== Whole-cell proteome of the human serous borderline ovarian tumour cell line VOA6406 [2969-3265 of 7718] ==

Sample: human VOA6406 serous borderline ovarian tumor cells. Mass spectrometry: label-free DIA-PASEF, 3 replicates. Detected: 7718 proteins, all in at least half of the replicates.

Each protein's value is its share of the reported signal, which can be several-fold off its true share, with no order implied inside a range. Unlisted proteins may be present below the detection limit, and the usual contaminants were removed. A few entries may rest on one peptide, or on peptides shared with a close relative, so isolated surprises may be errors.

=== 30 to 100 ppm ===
ABCC4 [O15439]
ABHD12 [Q8N2K0]
ABLIM1 [O14639]
ACADS [P16219]
ACOT13 [Q9NPJ3]
ACSL1 [P33121]
ACSL4 [O60488]
ADD2 [P35612]
ADI1 [Q9BV57]
AFG2A [Q8NB90]
AGPAT3 [Q9NRZ7]
AIF1L [Q9BQI0]
ALDH2 [P05091]
ALDH5A1 [P51649]
ANAPC1 [Q9H1A4]
ANKLE2 [Q86XL3]
AP1S1 [P61966]
AQR [O60306]
ARHGEF10 [O15013]
ARL2BP [Q9Y2Y0]
ATG7 [O95352]
ATP2B4 [P23634]
ATP6V0A1 [Q93050]
ATP6V1E1 [P36543]
AURKB [Q96GD4]
BCL10 [O95999]
BCS1L [Q9Y276]
BICD2 [Q8TD16]
BNIP1 [Q12981]
BOLA2 [Q9H3K6]
BRCA1 [P38398]
C1orf52 [Q8N6N3]
C9orf78 [Q9NZ63]
CACHD1 [Q5VU97]
CARD19 [Q96LW7]
CARMIL1 [Q5VZK9]
CCDC93 [Q567U6]
CDK2 [P24941]
CDK5RAP3 [Q96JB5]
CELF1 [Q92879]
CFAP298 [P57076]
CHAF1A [Q13111]
CHTOP [Q9Y3Y2]
CIP2A [Q8TCG1]
CKAP2 [Q8WWK9]
CMAS [Q8NFW8]
CNOT6L [Q96LI5]
CNPY3 [Q9BT09]
COL6A3 [P12111]
COMMD1 [Q8N668]
COPS7B [Q9H9Q2]
COQ6 [Q9Y2Z9]
CPD [O75976]
CUL2 [Q13617]
CUL5 [Q93034]
CYP2S1 [Q96SQ9]
CYP51A1 [Q16850]
DCAF12L1 [Q5VU92]
DGKB [Q9Y6T7]
DHX16 [O60231]
DHX36 [Q9H2U1]
DNM1 [Q05193]
DRAP1 [Q14919]
DYNLT1 [P63172]
ECD [O95905]
ECSIT [Q9BQ95]
EFL1 [Q7Z2Z2]
EIF2AK4 [Q9P2K8]
ENDOG [Q14249]
ENG [P17813]
EPS8 [Q12929]
ERF [P50548]
EXOC1 [Q9NV70]
EXOSC7 [Q15024]
FAM98B [Q52LJ0]
FBLIM1 [Q8WUP2]
FBXL18 [Q96ME1]
FBXO22 [Q8NEZ5]
FHL1 [Q13642]
FKBP15 [Q5T1M5]
FKBP5 [Q13451]
FPGS [Q05932]
FRG1 [Q14331]
FRMD8 [Q9BZ67]
FTO [Q9C0B1]
GABPA [Q06546]
GALNT12 [Q8IXK2]
GATAD2B [Q8WXI9]
GCFC2 [P16383]
GDAP1 [Q8TB36]
GEMIN4 [P57678]
GGCT [O75223]
GLYR1 [Q49A26]
GNB1 [P62873]
GNL3L [Q9NVN8]
GOLGA2 [Q08379]
GOLGA3 [Q08378]
GOLIM4 [O00461]
GPRC5C [Q9NQ84]
GRIPAP1 [Q4V328]
GTPBP10 [A4D1E9]
GYS1 [P13807]
HELZ2 [Q9BYK8]
HLA-C [P10321]
HMBS [P08397]
HOMER3 [Q9NSC5]
IK [Q13123]
INTS11 [Q5TA45]
INTS13 [Q9NVM9]
IRS1 [P35568]
ISY1 [Q9ULR0]
ITSN2 [Q9NZM3]
JAK1 [P23458]
KDM1A [O60341]
KIF22 [Q14807]
KIRREL1 [Q96J84]
KLC2 [Q9H0B6]
KRI1 [Q8N9T8]
LAMA3 [Q16787]
LEMD2 [Q8NC56]
LLPH [Q9BRT6]
LMF2 [Q9BU23]
LPIN1 [Q14693]
LRIG1 [Q96JA1]
LSM6 [P62312]
LTN1 [O94822]
LUZP1 [Q86V48]
MAP2K2 [P36507]
MAPK13 [O15264]
MAPK14 [Q16539]
MARS2 [Q96GW9]
MELK [Q14680]
MLH1 [P40692]
MLKL [Q8NB16]
MMGT1 [Q8N4V1]
MORC2 [Q9Y6X9]
MRPL13 [Q9BYD1]
MRPL57 [Q9BQC6]
MRPS24 [Q96EL2]
MRPS9 [P82933]
MTM1 [Q13496]
MTSS2 [Q765P7]
MTX3 [Q5HYI7]
MYH13 [Q9UKX3]
NAA10 [P41227]
NAA35 [Q5VZE5]
NABP1 [Q96AH0]
NACC1 [Q96RE7]
NCAPG [Q9BPX3]
NCK1 [P16333]
NCKIPSD [Q9NZQ3]
NDUFB11 [Q9NX14]
NDUFS6 [O75380]
NFKB2 [Q00653]
NFS1 [Q9Y697]
NIF3L1 [Q9GZT8]
NKRF [O15226]
NLN [Q9BYT8]
NLRX1 [Q86UT6]
NOL10 [Q9BSC4]
NOL4L [Q96MY1]
NUP37 [Q8NFH4]
NUP58 [Q9BVL2]
NUP85 [Q9BW27]
OBSCN [Q5VST9]
ORC2 [Q13416]
PAX8 [Q06710]
PCK2 [Q16822]
PDF [Q9HBH1]
PDIA5 [Q14554]
PDP1 [Q9P0J1]
PDZD11 [Q5EBL8]
PEX14 [O75381]
PGM2L1 [Q6PCE3]
PHKB [Q93100]
PI4KB [Q9UBF8]
PLBD2 [Q8NHP8]
PLCB4 [Q15147]
PNO1 [Q9NRX1]
PNPLA2 [Q96AD5]
POGK [Q9P215]
POGLUT2 [Q6UW63]
POLD3 [Q15054]
POLR1A [O95602]
POLR2D [O15514]
POLR2G [P62487]
PPFIA1 [Q13136]
PPIL3 [Q9H2H8]
PPM1B [O75688]
PPP1R21 [Q6ZMI0]
PRC1 [O43663]
PREPL [Q4J6C6]
PRKAR1B [P31321]
PRPSAP1 [Q14558]
PRRC1 [Q96M27]
PTK7 [Q13308]
PTPRJ [Q12913]
PTTG1IP [P53801]
PWP1 [Q13610]
RAB23 [Q9ULC3]
RAB34 [Q9BZG1]
RAB3A [P20336]
RAB3D [O95716]
RAB8B [Q92930]
RABGGTA [Q92696]
RAD21 [O60216]
RAP2B [P61225]
RBMS1 [P29558]
RFC5 [P40937]
RGS10 [O43665]
RIF1 [Q5UIP0]
RNF20 [Q5VTR2]
ROCK1 [Q13464]
RPAP3 [Q9H6T3]
RTCA [O00442]
RTN4IP1 [Q8WWV3]
SACS [Q9NZJ4]
SCFD2 [Q8WU76]
SCRN2 [Q96FV2]
SEC24A [O95486]
SENP3 [Q9H4L4]
SH3GLB1 [Q9Y371]
SHC1 [P29353]
SHOC2 [Q9UQ13]
SIGMAR1 [Q99720]
SLAIN2 [Q9P270]
SLC25A10 [Q9UBX3]
SLC4A1AP [Q9BWU0]
SLFN11 [Q7Z7L1]
SLMAP [Q14BN4]
SMIM20 [Q8N5G0]
SNRNP27 [Q8WVK2]
SPAG5 [Q96R06]
SPON1 [Q9HCB6]
SPR [P35270]
SPTY2D1 [Q68D10]
SRA1 [Q9HD15]
SRSF4 [Q08170]
STAG2 [Q8N3U4]
STAM [Q92783]
STAT5B [P51692]
STING1 [Q86WV6]
STK26 [Q9P289]
STK38 [Q15208]
STOML3 [Q8TAV4]
STXBP3 [O00186]
STXBP5 [Q5T5C0]
SV2A [Q7L0J3]
SYNJ2BP [P57105]
TACC1 [O75410]
TBC1D13 [Q9NVG8]
TBC1D5 [Q92609]
TBC1D9B [Q66K14]
TBCE [Q15813]
TCEAL4 [Q96EI5]
TCIRG1 [Q13488]
TFB1M [Q8WVM0]
TFCP2 [Q12800]
TFIP11 [Q9UBB9]
THG1L [Q9NWX6]
THOC1 [Q96FV9]
THOC6 [Q86W42]
TIMM8B [Q9Y5J9]
TLE1 [Q04724]
TMED2 [Q15363]
TMED9 [Q9BVK6]
TMEM106B [Q9NUM4]
TMEM41B [Q5BJD5]
TMEM65 [Q6PI78]
TMEM97 [Q5BJF2]
TMEM9B [Q9NQ34]
TOX4 [O94842]
TRIM5 [Q9C035]
TRIP4 [Q15650]
TRNT1 [Q96Q11]
TUBB4A [M0QYM7]
UACA [Q9BZF9]
UBAP2 [Q5T6F2]
UBE2S [Q16763]
UBQLN4 [Q9NRR5]
UFC1 [Q9Y3C8]
ULBP2 [Q9BZM5]
URM1 [Q9BTM9]
USP11 [P51784]
USP8 [P40818]
UTP6 [Q9NYH9]
VAC14 [Q08AM6]
VAMP7 [P51809]
VPS16 [Q9H269]
VPS26B [Q4G0F5]
VPS28 [Q9UK41]
VRK3 [Q8IV63]
WASL [O00401]
WDR11 [Q9BZH6]
WDR4 [P57081]
YTHDC2 [Q9H6S0]
ZFP36L2 [P47974]